**Tbl3 (Transducin beta-like protein 3) in Mus musculus**

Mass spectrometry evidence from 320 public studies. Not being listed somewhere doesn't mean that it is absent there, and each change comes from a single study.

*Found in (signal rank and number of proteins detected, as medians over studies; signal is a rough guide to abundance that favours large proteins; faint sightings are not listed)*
- MH22a cells	no. 540 of 6300 (1 study)
- activated CD4+ T cells	no. 490 of 4600 (2 studies, 470 to 510)
- muscle satellite cells	no. 420 of 2700 (1 study)
- activated B cells	no. 740 of 7800 (2 studies, 730 to 750)
- retinal progenitor cells	no. 620 of 4700 (1 study)
- blood progenitor cells	no. 860 of 8300 (1 study)
- kidney medullary cells	no. 620 of 4200 (1 study)
- gastruloids	no. 710 of 5000 (1 study)
- ML-1 cells	no. 860 of 7000 (1 study)
- N9 microglia	no. 850 of 6300 (1 study)
- Th2 cells	no. 920 of 7200 (2 studies, 720 to 1100)
- somites	no. 980 of 7500 (1 study)
- lymph node T cells	no. 950 of 7000 (1 study)
- activated splenocytes	no. 820 of 5000 (1 study)
- Pfa1 cells	no. 740 of 4100 (1 study)
- cytotoxic T cells	no. 940 of 6600 (5 studies, 770 to 980)
- embryo	no. 900 of 5700 (1 study)
- anterior presomitic mesoderm	no. 1000 of 7500 (1 study)
- NSC-34 cells	no. 1000 of 6300 (1 study)
- LLC cells	no. 960 of 5500 (1 study)
- head	no. 980 of 5800 (1 study)
- T-cell blasts	no. 830 of 4100 (1 study)
- spermatocytes	no. 1100 of 7000 (1 study)
- posterior presomitic mesoderm	no. 1100 of 7400 (1 study)
- colon epithelium (Mus musculus with Citrobacter rodentium)	no. 1100 of 6300 (1 study)
- primary myoblasts	no. 970 of 5000 (2 studies, 710 to 1200)
- B cells	no. 1100 of 6000 (3 studies, 1000 to 2100)
- B16-F10 cells	no. 1200 of 7400 (1 study)
- Ba/F3 cells	no. 1000 of 4900 (3 studies, 970 to 1300)
- spleen T cells	no. 850 of 3300 (1 study)
- Neuro-2a cells	no. 1300 of 6900 (3 studies, 1100 to 1400)
- IMG microglial cells	no. 1300 of 7700 (2 studies, 1300 to 1400)
- colon epithelial cells	no. 1300 of 6800 (3 studies, 990 to 3200)
- embryonic stem cells	no. 1100 of 4900 (26 studies, middle half 830 to 1500)
- iKras PDAC cells	no. 1200 of 5100 (1 study)
- Hepa 1-6 cells	no. 1400 of 7800 (1 study)
- preCFU-E bone marrow progenitors	no. 1100 of 4400 (1 study)
- CD8+ T cells	no. 1300 of 6500 (15 studies, middle half 1100 to 1600)
- immortalized bone marrow-derived macrophages	no. 1200 of 5100 (3 studies, 1100 to 1500)
- T cells	no. 1300 of 6100 (3 studies, 600 to 2100)
- mIMCD-3 cells	no. 1300 of 5100 (2 studies, 1000 to 1500)
- BMA3.1A7 cells	no. 1400 of 5500 (1 study)
- blastocyst	no. 1200 of 4200 (3 studies, 1100 to 1400)
- BV-2 cells	no. 1400 of 6100 (4 studies, 1400 to 2200)
- Pfa1 embryonic fibroblasts	no. 810 of 1900 (1 study)
- spleen B cells	no. 1400 of 5900 (2 studies, 1300 to 1600)
- hematopoietic progenitor cells	no. 1500 of 6600 (1 study)
- hepatoma cells	no. 1700 of 8600 (1 study)
- orthotopic ovarian tumor	no. 570 of 930 (1 study)
- J774A.1 cells	no. 1500 of 5900 (1 study)
- fibroblasts	no. 1600 of 6400 (2 studies, 970 to 2200)
- activated T cells	no. 940 of 2300 (1 study)
- AML cells	no. 1500 of 5600 (1 study)
- Hoxb8 progenitor cells	no. 1400 of 4800 (1 study)
- MutuDC cells	no. 1600 of 6400 (1 study)
- induced regulatory T cells	no. 1200 of 3800 (1 study)
- leukemia stem cells	no. 1600 of 6100 (2 studies, 1300 to 1900)
- embryo head	no. 1800 of 7400 (1 study)
- morula	no. 1400 of 4300 (2 studies, 1300 to 1500)
- CD4+ T cells	no. 1800 of 7100 (7 studies, 930 to 2100)
- spermatogonia	no. 1700 of 5900 (2 studies, 1100 to 2200)
- pluripotent stem cells	no. 1800 of 7000 (1 study)
- naive CD4+ T cells	no. 1300 of 3800 (3 studies, 720 to 1600)
- lung adenocarcinoma cells	no. 1600 of 5500 (1 study)
- naive CD8+ T cells	no. 1500 of 4700 (2 studies, 1200 to 1800)
- Th17 cells	no. 1500 of 4600 (2 studies, 870 to 2100)
- immortalized macrophages	no. 1600 of 4900 (1 study)
- B16 cells	no. 1700 of 5600 (1 study)
- embryonic fibroblasts	no. 1700 of 5500 (21 studies, middle half 1300 to 2400)
- brain endothelial cells	no. 2000 of 7200 (1 study)
- E0771 cells	no. 1800 of 6000 (1 study)
- intestinal organoids	no. 1700 of 5300 (2 studies, 1500 to 1900)
- pre-B cells	no. 1300 of 3100 (1 study)
- NIH-3T3 cells	no. 1700 of 5300 (6 studies, 920 to 2800)
- preMegE bone marrow progenitors	no. 1500 of 4200 (1 study)
- hepatocytes	no. 2000 of 7100 (2 studies, 1300 to 2700)
- small cell lung cancer cells	no. 1800 of 5700 (1 study)
- CLU177 cells	no. 1600 of 4100 (1 study)
- LM3 cells	no. 1900 of 5800 (1 study)
- MEF cells	no. 1800 of 5100 (1 study)
- γδT17 cells	no. 2000 of 6100 (1 study)
- Y1 cells	no. 1500 of 3400 (1 study)
- fetal liver HSPCs	no. 1600 of 3800 (1 study)
- mammary tumor cells	no. 1400 of 2700 (1 study)
- CGR8 cells	no. 2100 of 6000 (1 study)
- 8-cell embryo	no. 1700 of 3900 (2 studies, 1600 to 1700)
- neuroblastoma tumor	no. 2500 of 8200 (2 studies, 1300 to 3600)
- neocortex	no. 2000 of 5100 (1 study)
- bone marrow pro/pre-B cells	no. 1800 of 4200 (1 study)
- marginal zone B cells	no. 2000 of 4900 (1 study)
- splenic marginal zone B cells	no. 2000 of 4900 (1 study)
- KPK cells	no. 1700 of 3700 (1 study)
- AML12 cells	no. 1800 of 4100 (3 studies, 1700 to 2400)
- intestinal epithelial cells	no. 2400 of 7300 (1 study)
- RAW264.7 cells	no. 2100 of 5300 (3 studies, 1800 to 2300)
- bEnd.3 cells	no. 2200 of 5600 (1 study)
- testis	no. 2700 of 7800 (4 studies, 1300 to 4800)
- glomeruli	no. 3000 of 9700 (1 study)
- GT1-7 cells	no. 2000 of 4200 (1 study)
- natural killer cells	no. 2100 of 4600 (2 studies, 2000 to 2200)
- C2C12 cells	no. 2500 of 6100 (2 studies, 2400 to 2500)
- lineage-negative bone marrow cells	no. 2000 of 4000 (1 study)
- neural stem cells	no. 2000 of 4000 (3 studies, 1900 to 2800)
- mini-oocytes	no. 2500 of 6000 (1 study)
- lung fibroblasts	no. 2800 of 7100 (1 study)
- KP-1 cells	no. 2000 of 3600 (1 study)
- thymus	no. 3000 of 7900 (2 studies, 2800 to 3100)
- muscle stem cells	no. 2600 of 5900 (2 studies, 2000 to 3200)
- pancreatic cancer cells	no. 2800 of 7100 (1 study)
- tenocytes	no. 2700 of 6200 (1 study)
- cortical astrocytes	no. 2800 of 6500 (1 study)
- Hoxb8-FL cells	no. 1700 of 2600 (1 study)
- cancer-associated fibroblasts	no. 2600 of 5500 (1 study)
- cortical neurons (Mus musculus with West Nile virus)	no. 2400 of 4800 (1 study)
- MIN6 cells	no. 3200 of 8300 (1 study)
- skin fibroblasts	no. 2600 of 5400 (1 study)
- bone marrow-derived macrophages	no. 2800 of 6200 (5 studies, 1700 to 4300)
- preosteoclasts	no. 2700 of 5600 (1 study)
- osteoclasts	no. 2100 of 3400 (1 study)
- cortical thymic epithelial cells	no. 2000 of 2900 (1 study)
- pancreatic epithelial cells	no. 2800 of 5400 (1 study)
- gonadal white adipocytes	no. 3300 of 7600 (1 study)
- podocytes	no. 3200 of 7400 (1 study)
- NCU10K cells	no. 2300 of 3600 (1 study)
- spleen	no. 3400 of 7800 (8 studies, middle half 2700 to 3800)
- cardiac outflow tract	no. 3100 of 6200 (1 study)
- astrocytes	no. 3200 of 6800 (2 studies, 2700 to 3700)
- bone marrow	no. 3400 of 7600 (2 studies, 3300 to 3400)
- microglia	no. 3200 of 6700 (6 studies, 1100 to 4300)
- pericytes	no. 2800 of 5000 (1 study)
- gastric epithelial cells	no. 2600 of 4400 (1 study)
- bone marrow monocytes	no. 2500 of 4100 (1 study)
- lung tumor	no. 3000 of 5500 (1 study)
- pancreatic cancer organoids	no. 2900 of 5100 (1 study)
- spinal cord macrophages	no. 3700 of 8400 (1 study)
- small intestine	no. 3200 of 6000 (2 studies, 2200 to 4200)
- thoracic aorta	no. 3700 of 7900 (1 study)
- round spermatids	no. 3300 of 6100 (2 studies, 3000 to 3500)
- ileum	no. 3300 of 6100 (1 study)
- spinal cord neural stem cells	no. 3100 of 5400 (1 study)
- pancreas	no. 3600 of 7400 (2 studies, 3300 to 4000)
- ovary	no. 3500 of 6900 (2 studies, 3200 to 3800)
- spinal cord stem cell cultures	no. 3000 of 4900 (1 study)
- cortical neurons	no. 3100 of 5500 (5 studies, 1200 to 5000)
- glomerulus	no. 2700 of 4000 (1 study)
- macrophages	no. 3200 of 5500 (2 studies, 3100 to 3300)
- brown adipose tissue	no. 3100 of 4700 (1 study)
- liver	no. 3600 of 6400 (18 studies, middle half 3200 to 4200)
- paw skin	no. 3800 of 6900 (2 studies, 3700 to 3800)
- colon (Mus musculus with Citrobacter rodentium)	no. 3100 of 4700 (1 study)
- splenic red pulp macrophages	no. 3700 of 6400 (1 study)
- cardiomyocytes	no. 3500 of 5800 (2 studies, 3500 to 3600)
- kidney	no. 4200 of 8200 (3 studies, 3900 to 5200)
- forebrain excitatory neurons	no. 3300 of 4700 (1 study)
- distal colon	no. 3700 of 6000 (1 study)
- small intestine epithelium	no. 3400 of 4900 (1 study)
- pancreatic islets	no. 4600 of 8500 (2 studies, 4400 to 4800)
- blood myeloid cells	no. 3900 of 6000 (1 study)
- intestine	no. 4000 of 6200 (2 studies, 2700 to 5300)
- large intestine	no. 4400 of 7300 (1 study)
- proximal colon	no. 4000 of 5900 (1 study)
- colon	no. 5000 of 8800 (3 studies, 4700 to 5200)
- hypothalamus	no. 4200 of 6000 (1 study)
- bone marrow inflammatory monocytes	no. 4400 of 6700 (1 study)
- liver sinusoidal endothelial cells	no. 4400 of 6500 (1 study)
- stomach	no. 4900 of 7700 (2 studies, 4400 to 5300)
- peritoneal macrophages	no. 4600 of 6800 (1 study)
- lung	no. 4900 of 7400 (4 studies, 3500 to 6600)
- primary neurons	no. 5500 of 9200 (1 study)
- brain	no. 6000 of 10000 (2 studies, 5600 to 6400)
- visceral adipose tissue	no. 5900 of 8700 (1 study)
- subcutaneous adipose tissue	no. 5900 of 8700 (1 study)

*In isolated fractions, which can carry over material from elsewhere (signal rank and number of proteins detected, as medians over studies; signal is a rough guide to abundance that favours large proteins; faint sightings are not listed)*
- embryonic stem cells, mitotic chromosomes	no. 180 of 3100 (1 study)
- embryonic stem cells, chromatin	no. 250 of 3900 (4 studies, 200 to 600)
- leptotene/zygotene spermatocytes, chromatin	no. 200 of 1700 (1 study)
- pluripotent stem cells, chromatin	no. 390 of 5600 (1 study)
- early differentiated embryonic stem cells, chromatin	no. 400 of 4200 (1 study)
- epiblast stem cells, chromatin	no. 420 of 4000 (1 study)
- embryonic stem cells, nucleus	no. 600 of 4900 (2 studies, 240 to 960)
- embryonic stem cells, nuclear extract	no. 550 of 3800 (1 study)
- C2C12 cells, nucleus	no. 780 of 5800 (1 study)
- stem cells, chromatin	no. 810 of 4600 (1 study)
- liver, pericentric heterochromatin	no. 600 of 2100 (1 study)

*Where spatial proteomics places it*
- nucleus	liver, RAW264.7 cells
- nucleus, non-chromatin	E14TG2a cells

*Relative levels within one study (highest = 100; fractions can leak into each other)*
- blastocyst 100, morula 70, 8-cell embryo 55, 4-cell embryo 25, down to MII oocytes 17
- BV-2 cells 100, microglia 36, cultured microglia 7
- liver 100, kidney 86, brain 49
- small intestine 100, bone marrow 69, liver 58, spleen 51, down to brain 29
- fractions of neural stem cells: nucleus 100, cytosol 25, whole 21
- fractions of 4T1 cells: small extracellular vesicles 100, 2800 g pellet 45, blebbisomes 35, large extracellular vesicles 26

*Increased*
- 8-cell embryo vs 4-cell embryo, in mouse oocytes and preimplantation embryos: 2.2-fold (n=3)
- LPS + IL-4 stimulation vs naive, in primary B cells from mouse lymph nodes, activated in culture: 5.5-fold (n=3)
- activated vs naive, in primary B cells from mouse lymph nodes: 3.4-fold (n=3)
- LPS and IL-4 (24 h) vs naive, in CD19+ B cells sorted from lymph nodes of adult C57BL/6 mice: 2.8-fold (n=3)
- TLR9 ligand added vs none, in wild-type B cells stimulated with anti-IgM and anti-CD40, in splenic CD23+ B cells from mice, purified and stimulated in vitro: 1.4-fold (n=4)
- TLR9 ligand added vs none, in Rock1 knockout B cells stimulated with anti-IgM and anti-CD40, in splenic CD23+ B cells from mice, purified and stimulated in vitro: 1.4-fold (n=4)
- anti-CD40 (40 h) vs naive, in B cells purified from lymph nodes of adult C57BL/6 mice: 1.6-fold (n=3)
- anti-CD40 + IL-4 (40 h) vs naive, in B cells purified from lymph nodes of adult C57BL/6 mice: 2.3-fold (n=3)
- anti-IgM (40 h) vs naive, in B cells purified from lymph nodes of adult C57BL/6 mice: 2.7-fold (n=3)
- anti-IgM + anti-CD40 (40 h) vs naive, in B cells purified from lymph nodes of adult C57BL/6 mice: 3.3-fold (n=3); this study has 2 more such comparisons
- blastocyst vs full-grown oocyte, in blastocysts from C57BL/6J female x PWK/PhJ male mice, cultured in vitro from 8-cell embryos vs full-grown oocytes of C57BL/6J female mice: quantified only in Blastocyst (n=2)
- leukemia with heterozygous mutant IL7R vs control pro/pre-B cells, in sorted CD45-intermediate B220-intermediate IgM-negative pro- and pre-B cell precursors from bone marrow of mice: 1.6-fold (n=3)
- leukemia with homozygous mutant IL7R vs control pro/pre-B cells, in sorted CD45-intermediate B220-intermediate IgM-negative pro- and pre-B cell precursors from bone marrow of mice: 1.8-fold (n=3)
- CD3/CD28 activation for 24 h vs non-stimulated, empty vector, in primary CD4+ T cells from mice transduced with an empty vector: 1.6-fold (n=4)
- CD3/CD28 activation for 48 h vs non-stimulated, empty vector, in primary CD4+ T cells from mice transduced with an empty vector: 1.7-fold (n=4)
- CD3/CD28 stimulation for 48 h vs not stimulated, Foxk1 knockout, in CD8+ T cells from wild-type mice: 1.9-fold (n=4)
- wild-type C. rodentium-attached cells (6 dpi) vs uninfected, in EpCAM+ colonic epithelial cells sorted from distal colon of C57BL/6 mice: 1.6-fold (n=3)
- CRM12 C. rodentium-attached cells (6 dpi) vs uninfected, in EpCAM+ colonic epithelial cells sorted from distal colon of C57BL/6 mice: 1.8-fold (n=3)
- CYLD-deficient vs wild-type, day 4 of reprogramming, in mouse embryonic fibroblasts and early iPSC colonies during reprogramming with Yamanaka factors: 1.8-fold (n=3)
- day 3 vs day 0 of reprogramming, CYLD-deficient, in mouse embryonic fibroblasts and early iPSC colonies during reprogramming with Yamanaka factors: 1.9-fold (n=3)
- wild-type Citrobacter rodentium infection vs uninfected, in intestinal epithelial cells isolated from the colon of mice: 1.7-fold (n=2)
- ischemia-reperfusion injury vs sham, both on control diet, in kidney of male mice: 1.6-fold (n=3)
- late 1-cell embryos vs MII oocytes, in late 1-cell embryos of B6D2F1 mice vs metaphase II oocytes of B6D2F1 mice: 16-fold (n=2)
- late 2-cell embryo vs late 1-cell embryo, in mouse oocytes and preimplantation embryos: quantified only in late 2-cell (n=3)
- liver-specific Lonp1 knockout vs wild type, in liver of mice: 2.4-fold (n=3)
- hepatocyte-specific Atg7 knockout vs control, in cytoplasmic fraction of livers from 3-month-old C57BL/6 mice: 2.4-fold
- IgE and IL-33 vs untreated, in cultured primary mouse mast cells: quantified only in IgE + IL-33 (n=4)
- IL-4 and IL-33 vs untreated, in cultured primary mouse mast cells: quantified only in IL-4 + IL-33 (n=4)
- IgE, IL-4 and IL-33 vs untreated, in cultured primary mouse mast cells: quantified only in IgE + IL-4 + IL-33 (n=4)
- low arginine vs normal arginine medium, both with DMSO, in mouse MBEC4 brain microvascular endothelial cells: 1.6-fold (n=3)
- low arginine vs normal arginine medium, both with GCN2iB, in mouse MBEC4 brain microvascular endothelial cells: 1.6-fold (n=3)
- 4F mini-oocytes (day 21) vs in vivo fully grown oocytes, in oocyte-like cells (mini-oocytes) induced in culture from mouse embryonic stem cells vs fully grown oocytes collected from ovaries of mice: 3.3-fold (n=3)
- 8F mini-oocytes (day 21) vs in vivo fully grown oocytes, in oocyte-like cells (mini-oocytes) induced in culture from mouse embryonic stem cells vs fully grown oocytes collected from ovaries of mice: 4.2-fold (n=3)
- 24 h activation with anti-CD3/CD28 vs resting, young mice, in naive CD4+ T cells purified from spleens of mice: 3.5-fold (n=3)
- valinomycin vs vehicle, in mouse NIH-3T3 fibroblasts: 3-fold (n=3)
- siRNA knockdown vs negative control siRNA, in cultured NG2-positive pericytes from mouse skin: 1.7-fold (n=3)
- round spermatids vs late diplotene spermatocytes, in sorted male germ cells from mouse testis: 1.9-fold (n=3)
- Mov10l1 conditional knockout vs littermate control, in testes of adult mice: 2.3-fold (n=5)

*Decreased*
- Myc knockout vs control, in splenic follicular B cells from mice, sorted and activated in culture with anti-IgM and IL-4 for 24 h: 1.8-fold (n=3)
- Compound 27 Elovl1 inhibitor (7 days) vs vehicle, in membrane fraction of bone marrow cells from INR leukemic mice co-cultured with bone marrow endothelial cells: 1.6-fold (n=3)
- 4 weeks vs 1 week of age, in brain of C57BL/6J mice: 1.9-fold (n=9)
- 24 h starvation vs untreated, in cultured Kras-driven mouse cancer cells (PMXS vector control line): 1.3-fold (n=3)
- C. rodentium-attached vs non-attached cells, wild-type infection at 6 dpi, in EpCAM+ colonic epithelial cells sorted from distal colon of C57BL/6 mice: 2-fold (n=3)
- C. rodentium-attached vs non-attached cells, CRM12 infection at 6 dpi, in EpCAM+ colonic epithelial cells sorted from distal colon of C57BL/6 mice: 1.5-fold (n=3)
- ZNG1 mutant vs wild type, both with Beng50, in cultured mouse cells with mutant ZNG1 vs cultured mouse cells with wild-type ZNG1: 1.5-fold (n=4)
- oxaliplatin (50 uM, 48 h) vs vehicle, in cultured dorsal root ganglion explants of adult wild-type mice: 1.7-fold (n=4)
- oxaliplatin (25 uM, 48 h) vs vehicle, in cultured dorsal root ganglion explants of adult wild-type mice: 1.5-fold (n=4)
- 2i + LIF medium vs serum + LIF medium, in chromatin purified by SPACE from 46C mouse embryonic stem cells: 1.7-fold (n=2)
- 50 nM rapamycin (40 h) vs DMSO in Elp3 knockout cells, in mouse EPP2 pancreatic cancer cells with doxycycline-induced Cas9: 1.5-fold (n=5)
- day 4 neutrophils vs day 0 progenitors, control cells, in neutrophils differentiated from mouse Hoxb8 cells for 4 days vs mouse Hoxb8 cell-derived progenitors, before differentiation: 11-fold (n=3)
- high-fat diet-induced obesity vs chow-fed control, in inguinal white adipose tissue of adult male C57BL/6J mice: quantified only in chow control (n=5)
- differentiated enterocyte-like state (Wnt inhibition with IWP-2) vs crypt-like state (Wnt stimulation with CHIR99021), in mini-gut organoids grown from mouse Lgr5+ intestinal stem cells in Matrigel: 2.5-fold (n=3)
- differentiated (Wnt inhibition, IWP-2) vs crypt-like (Wnt stimulation, CHIR99021), in mini-gut organoids grown in Matrigel from mouse Lgr5+ intestinal stem cells: 2.6-fold (n=3)
- 4 weeks vs 1 week of age, in kidney of C57BL/6J mice: 1.9-fold (n=10)
- late 2-cell embryos vs late 1-cell embryos, in late 2-cell embryos of B6D2F1 mice vs late 1-cell embryos of B6D2F1 mice: 6.9-fold (n=2)
- Neisseria OMVs (50 µg/mL, 24 h) vs PBS, in mouse macrophages in culture: 1.6-fold (n=3)
- poly(I:C) (10 µg/ml, 24 h) vs untrained, in macrophages differentiated in culture from mouse Hoxb8 progenitors with M-CSF: 1.8-fold (n=4)
- tirapazamine-resistant subline (kept in 5 µM tirapazamine) vs parental line, in mouse MH22a hepatoma cells: 1.4-fold (n=3)
- postnatal day 15 vs day 10, in oocytes isolated from mouse ovaries: 16-fold (n=6)
- early diplotene vs late pachytene spermatocytes, in sorted male germ cells from mouse testis: 2.1-fold (n=3)
- 4 weeks vs 1 week of age, in spleen of C57BL/6J mice: 1.5-fold (n=10)

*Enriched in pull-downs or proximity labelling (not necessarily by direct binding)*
- flow-sorted mitotic chromosomes vs mitotic lysate pellet, in mitotic lysate pellet of metaphase-arrested mouse E14Tg2a embryonic stem cells: 5.1-fold (n=3)
- FLAG-Trnp1 pull-down vs untagged Trnp1 control, in anti-FLAG pull-downs from nuclear extracts of mouse P19 cells expressing Trnp1: 3.9-fold (n=3)

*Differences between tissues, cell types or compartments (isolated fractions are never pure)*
- CD11b-high vs CD11b-low precursors, both from control mice, in Mus musculus bone marrow monocytes: 1.7-fold lower (n=4)
- brain capillary fraction vs whole brain lysate, in Mus musculus: 2.5-fold higher (n=4)
- villi vs crypts, both pair-fed, in Mus musculus: 2.7-fold lower (n=7)
- kidney vs brain, in Mus musculus: 1.7-fold higher (n=2)
- kidney vs liver, ZT7, in Mus musculus nuclear extract: 2.8-fold lower (n=3)
- liver vs brain, in Mus musculus: 2-fold higher (n=2)
- lung vs liver, ZT7, in Mus musculus nuclear extract: 6.6-fold lower (n=3)
- nucleus vs whole cell input, in mouse neural stem cells: 4.8-fold higher (n=4)
- nucleus vs cytosol, in mouse neural stem cells: 4-fold higher (n=4)
- TIS vs parental cell lysate, in Mus musculus T-cell blasts: 25-fold lower (n=3)
- exosomes vs parental cell lysate, in Mus musculus T-cell blasts: 4.7-fold lower (n=3)
- TIS vs parental cell lysate, in Mus musculus T-cell blasts: 5.7-fold lower (n=3)
- exosomes vs parental cell lysate, in Mus musculus T-cell blasts: 3.4-fold lower (n=3)